## PA1408, Uncharacterized protein in Pseudomonas aeruginosa [Q9I3T6]

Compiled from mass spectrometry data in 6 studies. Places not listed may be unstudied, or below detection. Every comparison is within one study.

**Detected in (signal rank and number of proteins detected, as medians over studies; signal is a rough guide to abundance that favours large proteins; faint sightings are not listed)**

- cultured cells [rank 2100 of 3800 (4 studies, 1200 to 2300)]
- cultured cells (Pseudomonas aeruginosa with Pseudomonas phage WCHPA-P1) [rank 2400 of 3400 (1 study)]

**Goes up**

- oxaborole-resistant mutant 7 vs wild type — Pseudomonas aeruginosa cultured in LB medium to early stationary phase — quantified only in Mutant 7 (n=4)
- oxaborole-resistant mutant 10 vs wild type — Pseudomonas aeruginosa cultured in LB medium to early stationary phase — quantified only in Mutant 10 (n=4)
- oxaborole-resistant mutant 11 vs wild type — Pseudomonas aeruginosa cultured in LB medium to early stationary phase — quantified only in Mutant 11 (n=4)